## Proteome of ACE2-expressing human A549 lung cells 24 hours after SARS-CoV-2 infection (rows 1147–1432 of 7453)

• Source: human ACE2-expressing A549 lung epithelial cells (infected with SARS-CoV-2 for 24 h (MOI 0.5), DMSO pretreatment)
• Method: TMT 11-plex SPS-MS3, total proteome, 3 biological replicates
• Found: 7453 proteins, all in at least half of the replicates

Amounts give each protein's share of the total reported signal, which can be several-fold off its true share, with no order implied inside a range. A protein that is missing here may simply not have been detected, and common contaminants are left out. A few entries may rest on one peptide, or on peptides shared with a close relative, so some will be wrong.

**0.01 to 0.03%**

| Gene name | Protein |
| --- | --- |
| AARSD1 | Alanyl-tRNA editing protein Aarsd1 |
| ABHD10 | Palmitoyl-protein thioesterase ABHD10, mitochondrial |
| ACAA2 | 3-ketoacyl-CoA thiolase, mitochondrial |
| ADI1 | Acireductone dioxygenase |
| ADSL | Adenylosuccinate lyase |
| AGPS | Alkyldihydroxyacetonephosphate synthase, peroxisomal |
| AIMP1 | Aminoacyl tRNA synthase complex-interacting multifunctional protein 1 |
| AKAP12 | A-kinase anchor protein 12 |
| AKAP9 | A-kinase anchor protein 9 |
| AKT2 | RAC-beta serine/threonine-protein kinase |
| ALDH4A1 | Delta-1-pyrroline-5-carboxylate dehydrogenase, mitochondrial |
| ALYREF | THO complex subunit 4 |
| AP2A2 | AP-2 complex subunit alpha-2 |
| APMAP | Adipocyte plasma membrane-associated protein |
| APOL2 | Apolipoprotein L2 |
| ARFGAP2 | ADP-ribosylation factor GTPase-activating protein 2 |
| ARFGEF1 | Brefeldin A-inhibited guanine nucleotide-exchange protein 1 |
| ARHGAP35 | Rho GTPase-activating protein 35 |
| ATP1B1 | Sodium/potassium-transporting ATPase subunit beta-1 |
| ATRX | Transcriptional regulator ATRX |
| ATXN2L | Ataxin-2-like protein |
| B2M | Beta-2-microglobulin |
| BCAT2 | Branched-chain-amino-acid aminotransferase, mitochondrial |
| BIN1 | Myc box-dependent-interacting protein 1 |
| BLMH | Bleomycin hydrolase |
| BPTF | Nucleosome-remodeling factor subunit BPTF |
| BZW2 | eIF5-mimic protein 1 |
| C1QBP | Complement component 1 Q subcomponent-binding protein, mitochondrial |
| CALM1 | Calmodulin-1 |
| CAPZA2 | F-actin-capping protein subunit alpha-2 |
| CARMIL1 | F-actin-uncapping protein LRRC16A |
| CCDC124 | Coiled-coil domain-containing protein 124 |
| CD63 | CD63 antigen |
| CD9 | CD9 antigen |
| CDC5L | Cell division cycle 5-like protein |
| CDH2 | Cadherin-2 |
| CEBPZ | CCAAT/enhancer-binding protein zeta |
| CHD3 | Chromodomain-helicase-DNA-binding protein 3 |
| CHMP2A | Charged multivesicular body protein 2a |
| CLUH | Clustered mitochondria protein homolog |
| CNP | 2',3'-cyclic-nucleotide 3'-phosphodiesterase |
| CNTNAP4 | Contactin-associated protein-like 4 |
| COPS2 | COP9 signalosome complex subunit 2 |
| COPS3 | COP9 signalosome complex subunit 3 |
| COX5A | Cytochrome c oxidase subunit 5A, mitochondrial |
| CPSF6 | Cleavage and polyadenylation specificity factor subunit 6 |
| CUL2 | Cullin-2 |
| CXCL5 | C-X-C motif chemokine 5 |
| CYB5B | Cytochrome b5 type B |
| CYCS | Cytochrome c |
| CYFIP2 | Cytoplasmic FMR1-interacting protein 2 |
| DARS2 | Aspartate--tRNA ligase, mitochondrial |
| DDOST | Dolichyl-diphosphooligosaccharide--protein glycosyltransferase 48 kDa subunit |
| DENR | Density-regulated protein |
| DHRS4 | Dehydrogenase/reductase SDR family member 4 |
| DHRS7 | Dehydrogenase/reductase SDR family member 7 |
| DKC1 | H/ACA ribonucleoprotein complex subunit DKC1 |
| DLAT | Dihydrolipoyllysine-residue acetyltransferase component of pyruvate dehydrogenase complex, mitochondrial |
| DLG1 | Disks large homolog 1 |
| DNAAF5 | Dynein axonemal assembly factor 5 |
| DNMT1 | DNA (cytosine-5)-methyltransferase 1 |
| DYNC1LI1 | Cytoplasmic dynein 1 light intermediate chain 1 |
| EDF1 | Endothelial differentiation-related factor 1 |
| EFL1 | Elongation factor-like GTPase 1 |
| EHBP1 | EH domain-binding protein 1 |
| EIF3G | Eukaryotic translation initiation factor 3 subunit G |
| ELAC2 | Zinc phosphodiesterase ELAC protein 2 |
| ELP1 | Elongator complex protein 1 |
| EPPK1 | Epiplakin |
| ERCC6L | DNA excision repair protein ERCC-6-like |
| ERO1A | ERO1-like protein alpha |
| EWSR1 | RNA-binding protein EWS |
| EXOC5 | Exocyst complex component 5 |
| EXOC7 | Exocyst complex component 7 |
| FABP5 | Fatty acid-binding protein 5 |
| FADS2 | Acyl-CoA 6-desaturase |
| FAM136A | Protein FAM136A |
| FDXR | NADPH:adrenodoxin oxidoreductase, mitochondrial |
| FERMT2 | Fermitin family homolog 2 |
| FKBP10 | Peptidyl-prolyl cis-trans isomerase FKBP10 |
| FLOT1 | Flotillin-1 |
| FXR1 | RNA-binding protein FXR1 |
| GAA | Lysosomal alpha-glucosidase |
| GALK1 | Galactokinase |
| GALM | Galactose mutarotase |
| GALNT7 | N-acetylgalactosaminyltransferase 7 |
| GGCT | Gamma-glutamylcyclotransferase |
| GLO1 | Lactoylglutathione lyase |
| GMPR2 | GMP reductase 2 |
| GNPDA1 | Glucosamine-6-phosphate deaminase 1 |
| GOLM1 | Golgi membrane protein 1 |
| GOT1 | Aspartate aminotransferase, cytoplasmic |
| GRN | Progranulin |
| GSK3A | Glycogen synthase kinase-3 alpha |
| H1-0 | Histone H1.0 |
| HAT1 | Histone acetyltransferase type B catalytic subunit |
| HCFC1 | Host cell factor 1 |
| HERC4 | Probable E3 ubiquitin-protein ligase HERC4 |
| HEXA | Beta-hexosaminidase subunit alpha |
| HEXB | Beta-hexosaminidase subunit beta |
| HSD17B10 | 3-hydroxyacyl-CoA dehydrogenase type-2 |
| HSPA14 | Heat shock 70 kDa protein 14 |
| HSPA4L | Heat shock 70 kDa protein 4L |
| ILK | Scaffold protein ILK |
| IMPA1 | Inositol monophosphatase 1 |
| INF2 | Inverted formin-2 |
| IPO4 | Importin-4 |
| IPO7 | Importin-7 |
| ITPR1 | Inositol 1,4,5-trisphosphate-gated calcium channel ITPR1 |
| ITPR3 | Inositol 1,4,5-trisphosphate-gated calcium channel ITPR3 |
| JPT2 | Jupiter microtubule associated homolog 2 |
| KIF13B | Kinesin-like protein KIF13B |
| KLC4 | Kinesin light chain 4 |
| LAMC1 | Laminin subunit gamma-1 |
| LARP1 | La-related protein 1 |
| LARP4B | La-related protein 4B |
| LIG1 | DNA ligase 1 |
| LIG3 | DNA ligase 3 |
| LMAN2 | Vesicular integral-membrane protein VIP36 |
| LSG1 | Large subunit GTPase 1 homolog |
| LSM2 | U6 snRNA-associated Sm-like protein LSm2 |
| LUC7L3 | Luc7-like protein 3 |
| MACROH2A2 | Core histone macro-H2A.2 |
| MAGED2 | Melanoma-associated antigen D2 |
| MAP2K2 | Dual specificity mitogen-activated protein kinase kinase 2 |
| MAP7D3 | MAP7 domain-containing protein 3 |
| MARCKSL1 | MARCKS-related protein |
| MBOAT7 | Membrane-bound acylglycerophosphatidylinositol O-acyltransferase MBOAT7 |
| MCU | Calcium uniporter protein, mitochondrial |
| MESD | LRP chaperone MESD |
| MIA2 | Melanoma inhibitory activity protein 2 |
| MPST | 3-mercaptopyruvate sulfurtransferase |
| MRE11 | Double-strand break repair protein MRE11 |
| MRPL11 | Large ribosomal subunit protein uL11m |
| MRPL24 | Large ribosomal subunit protein uL24m |
| MRPL40 | Large ribosomal subunit protein mL40 |
| MRPS27 | Small ribosomal subunit protein mS27 |
| MRPS7 | Small ribosomal subunit protein uS7m |
| MRPS9 | Small ribosomal subunit protein uS9m |
| MTA1 | Metastasis-associated protein MTA1 |
| MTCH2 | Mitochondrial carrier homolog 2 |
| MTPN | Myotrophin |
| MYL6B | Myosin light chain 6B |
| NAA25 | N-alpha-acetyltransferase 25, NatB auxiliary subunit |
| NAA50 | N-alpha-acetyltransferase 50 |
| NAPA | Alpha-soluble NSF attachment protein |
| NAPG | Gamma-soluble NSF attachment protein |
| NDUFA4 | Cytochrome c oxidase subunit NDUFA4 |
| NDUFA7 | NADH dehydrogenase [ubiquinone] 1 alpha subcomplex subunit 7 |
| NDUFA9 | NADH dehydrogenase [ubiquinone] 1 alpha subcomplex subunit 9, mitochondrial |
| NDUFB10 | NADH dehydrogenase [ubiquinone] 1 beta subcomplex subunit 10 |
| NDUFS3 | NADH dehydrogenase [ubiquinone] iron-sulfur protein 3, mitochondrial |
| NEK9 | Serine/threonine-protein kinase Nek9 |
| NFKB1 | Nuclear factor NF-kappa-B p105 subunit |
| NLRP2 | NACHT, LRR and PYD domains-containing protein 2 |
| NOC2L | Nucleolar complex protein 2 homolog |
| NOC3L | Nucleolar complex protein 3 homolog |
| NR3C1 | Glucocorticoid receptor |
| NRCAM | Neuronal cell adhesion molecule |
| NRDC | Nardilysin |
| NSDHL | Sterol-4-alpha-carboxylate 3-dehydrogenase, decarboxylating |
| NT5C3A | Cytosolic 5'-nucleotidase 3A |
| NT5DC1 | 5'-nucleotidase domain-containing protein 1 |
| NT5E | 5'-nucleotidase |
| NUB1 | NEDD8 ultimate buster 1 |
| NUCKS1 | Nuclear ubiquitous casein and cyclin-dependent kinase substrate 1 |
| NUDCD1 | NudC domain-containing protein 1 |
| NUP133 | Nuclear pore complex protein Nup133 |
| NUP153 | Nuclear pore complex protein Nup153 |
| NUP210 | Nuclear pore membrane glycoprotein 210 |
| NUP50 | Nuclear pore complex protein Nup50 |
| NUP54 | Nucleoporin p54 |
| OAS3 | 2'-5'-oligoadenylate synthase 3 |
| OTUB1 | Ubiquitin thioesterase OTUB1 |
| PAFAH1B3 | Platelet-activating factor acetylhydrolase IB subunit alpha1 |
| PAK1 | Serine/threonine-protein kinase PAK 1 |
| PAK4 | Serine/threonine-protein kinase PAK 4 |
| PCM1 | Pericentriolar material 1 protein |
| PCYOX1 | Prenylcysteine oxidase 1 |
| PDLIM5 | PDZ and LIM domain protein 5 |
| PDS5A | Sister chromatid cohesion protein PDS5 homolog A |
| PDXK | Pyridoxal kinase |
| PFDN5 | Prefoldin subunit 5 |
| PGLS | 6-phosphogluconolactonase |
| PGP | Glycerol-3-phosphate phosphatase |
| PHF5A | PHD finger-like domain-containing protein 5A |
| PICALM | Phosphatidylinositol-binding clathrin assembly protein |
| PITPNB | Phosphatidylinositol transfer protein beta isoform |
| PLOD3 | Multifunctional procollagen lysine hydroxylase and glycosyltransferase LH3 |
| PMM2 | Phosphomannomutase 2 |
| PMPCB | Mitochondrial-processing peptidase subunit beta |
| POF1B | Protein POF1B |
| POLR2B | DNA-directed RNA polymerase II subunit RPB2 |
| PPA2 | Inorganic pyrophosphatase 2, mitochondrial |
| PPFIA1 | Liprin-alpha-1 |
| PPP1CC | Serine/threonine-protein phosphatase PP1-gamma catalytic subunit |
| PPP2R1B | Serine/threonine-protein phosphatase 2A 65 kDa regulatory subunit A beta isoform |
| PRPF19 | Pre-mRNA-processing factor 19 |
| PRPF3 | U4/U6 small nuclear ribonucleoprotein Prp3 |
| PSMB3 | Proteasome subunit beta type-3 |
| PSMD9 | 26S proteasome non-ATPase regulatory subunit 9 |
| PSME3 | Proteasome activator complex subunit 3 |
| PTGES3 | Prostaglandin E synthase 3 |
| PTPN12 | Tyrosine-protein phosphatase non-receptor type 12 |
| PTRH2 | Peptidyl-tRNA hydrolase 2, mitochondrial |
| PUF60 | Poly(U)-binding-splicing factor PUF60 |
| PUM3 | Pumilio homolog 3 |
| PURA | Transcriptional activator protein Pur-alpha |
| RAB15 | Ras-related protein Rab-15 |
| RAB3GAP2 | Rab3 GTPase-activating protein non-catalytic subunit |
| RABEP1 | Rab GTPase-binding effector protein 1 |
| RAE1 | mRNA export factor RAE1 |
| RB1 | Retinoblastoma-associated protein |
| RBM17 | Splicing factor 45 |
| RBM26 | RNA-binding protein 26 |
| RETSAT | All-trans-retinol 13,14-reductase |
| REXO2 | Oligoribonuclease, mitochondrial |
| RNF20 | E3 ubiquitin-protein ligase BRE1A |
| RPL27 | Large ribosomal subunit protein eL27 |
| RPL36 | Large ribosomal subunit protein eL36 |
| RPN2 | Dolichyl-diphosphooligosaccharide--protein glycosyltransferase subunit 2 |
| RPSA | Small ribosomal subunit protein uS2 |
| RRS1 | Ribosome biogenesis regulatory protein homolog |
| RTN4 | Reticulon-4 |
| RUFY1 | RUN and FYVE domain-containing protein 1 |
| SAMHD1 | Deoxynucleoside triphosphate triphosphohydrolase SAMHD1 |
| SAR1B | Small COPII coat GTPase SAR1B |
| SCRIB | Protein scribble homolog |
| SDHB | Succinate dehydrogenase [ubiquinone] iron-sulfur subunit, mitochondrial |
| SEC13 | Protein SEC13 homolog |
| SETD3 | Actin-histidine N-methyltransferase |
| SFXN1 | Sideroflexin-1 |
| SH3GLB2 | Endophilin-B2 |
| SKIC3 | Superkiller complex protein 3 |
| SLIRP | SRA stem-loop-interacting RNA-binding protein, mitochondrial |
| SNTB2 | Beta-2-syntrophin |
| SNU13 | NHP2-like protein 1 |
| SNX12 | Sorting nexin-12 |
| SNX3 | Sorting nexin-3 |
| SOD2 | Superoxide dismutase [Mn], mitochondrial |
| SPTLC1 | Serine palmitoyltransferase 1 |
| SRP72 | Signal recognition particle subunit SRP72 |
| STAM | Signal transducing adapter molecule 1 |
| STK24 | Serine/threonine-protein kinase 24 |
| STOM | Stomatin |
| STOML2 | Stomatin-like protein 2, mitochondrial |
| SUCLG2 | Succinate--CoA ligase [GDP-forming] subunit beta, mitochondrial |
| SUPT6H | Transcription elongation factor SPT6 |
| SYNPO | Synaptopodin |
| TBL2 | Transducin beta-like protein 2 |
| TFPI2 | Tissue factor pathway inhibitor 2 |
| THOC2 | THO complex subunit 2 |
| THOC3 | THO complex subunit 3 |
| THUMPD1 | THUMP domain-containing protein 1 |
| TICAM2 | TIR domain-containing adapter molecule 2 |
| TIPRL | TIP41-like protein |
| TLE4 | Transducin-like enhancer protein 4 |
| TM9SF4 | Transmembrane 9 superfamily member 4 |
| TMED2 | Transmembrane emp24 domain-containing protein 2 |
| TPD52L2 | Tumor protein D54 |
| TPP2 | Tripeptidyl-peptidase 2 |
| TRIP10 | Cdc42-interacting protein 4 |
| TRIP12 | E3 ubiquitin-protein ligase TRIP12 |
| TRMT10C | tRNA methyltransferase 10 homolog C |
| TRNT1 | CCA tRNA nucleotidyltransferase 1, mitochondrial |
| TSFM | Elongation factor Ts, mitochondrial |
| TSR1 | Pre-rRNA-processing protein TSR1 homolog |
| TST | Thiosulfate sulfurtransferase |
| TXNDC12 | Thioredoxin domain-containing protein 12 |
| U2SURP | U2 snRNP-associated SURP motif-containing protein |
| UBAP2 | Ubiquitin-associated protein 2 |
| UBE2M | NEDD8-conjugating enzyme Ubc12 |
| UFD1 | Ubiquitin recognition factor in ER-associated degradation protein 1 |
| USP10 | Ubiquitin carboxyl-terminal hydrolase 10 |
| USP39 | Ubiquitin carboxyl-terminal hydrolase 39 |
| UTP14A | U3 small nucleolar RNA-associated protein 14 homolog A |
| VAPB | Vesicle-associated membrane protein-associated protein B/C |
| VAT1 | Synaptic vesicle membrane protein VAT-1 homolog |
| VPS4A | Vacuolar protein sorting-associated protein 4A |
| VTA1 | Vacuolar protein sorting-associated protein VTA1 homolog |
| WBP11 | WW domain-binding protein 11 |
| WDR12 | Ribosome biogenesis protein WDR12 |
| WDR5 | WD repeat-containing protein 5 |
| YBX1 | Y-box-binding protein 1 |
| ZNF326 | DBIRD complex subunit ZNF326 |
| ZYX | Zyxin |